Title: Sus scrofa GALK1 – Galactokinase

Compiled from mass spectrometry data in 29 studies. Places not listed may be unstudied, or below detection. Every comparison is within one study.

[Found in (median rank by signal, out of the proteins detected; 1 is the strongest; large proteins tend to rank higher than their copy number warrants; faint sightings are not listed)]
peripheral blood mononuclear cells: no. 230 of 2800 (1 study)
liver: no. 370 of 3700 (2 studies, 85 to 660)
left ventricle: no. 630 of 5000 (1 study)
pancreatic ductal organoids: no. 880 of 8300 (1 study)
right ventricle: no. 700 of 5000 (1 study)
lung: no. 750 of 4600 (1 study)
jejunum: no. 400 of 1300 (1 study)
left atrium: no. 820 of 5200 (1 study)
IPEC-J2 cells: no. 520 of 2000 (1 study)
small intestine submucosa: no. 430 of 1300 (1 study)
ileum: no. 680 of 3300 (1 study)
right atrium: no. 870 of 5200 (1 study)
artery: no. 570 of 2100 (1 study)
kidney: no. 740 of 3300 (1 study)
endometrium: no. 920 of 5100 (1 study)
lung: no. 860 of 4200 (2 studies, 850 to 870)
cerebral cortex: no. 900 of 4600 (1 study)
IPEC-J2 cells (Sus scrofa with Salmonella enterica): no. 640 of 2100 (1 study)
airway leukocytes: no. 700 of 2400 (1 study)
pancreas: no. 1200 of 6500 (2 studies, 1100 to 1400)
heart left ventricle: no. 740 of 2400 (2 studies, 650 to 830)
jejunum: no. 920 of 3500 (1 study)
lung lower lobe: no. 880 of 3200 (1 study)
jejunum (Sus scrofa domesticus with Porcine epidemic diarrhea virus): no. 580 of 1300 (1 study)
lung upper lobe: no. 920 of 2900 (1 study)
granulosa cells: no. 1100 of 3700 (2 studies, 710 to 1500)
anterior pituitary cells: no. 1500 of 6400 (1 study)
caudate nucleus: no. 1400 of 5100 (1 study)
duodenum: no. 1300 of 3500 (1 study)
longissimus dorsi muscle: no. 1700 of 5100 (1 study)
skeletal muscle: no. 1400 of 3000 (1 study)
heart: no. 920 of 1400 (1 study)
distal colon: no. 1700 of 3200 (1 study)
proximal colon: no. 1900 of 3500 (1 study)
heart: no. 1600 of 2400 (1 study)
cecum: no. 2000 of 3500 (1 study)
stomach pylorus: no. 1900 of 3000 (1 study)

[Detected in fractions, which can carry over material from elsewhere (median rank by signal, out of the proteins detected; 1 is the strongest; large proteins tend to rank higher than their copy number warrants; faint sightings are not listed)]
liver, cytosol: no. 200 of 1300 (1 study)
kidney, cytosol: no. 380 of 1600 (1 study)

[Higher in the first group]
6 months vs 0 months old, small-body Lijiang pigs — longissimus dorsi muscle of small-body Lijiang pigs — 1.6x (n=3)

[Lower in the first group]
PEDV infection vs uninfected control — jejunum of 7-day-old piglets — 1.8x (n=7)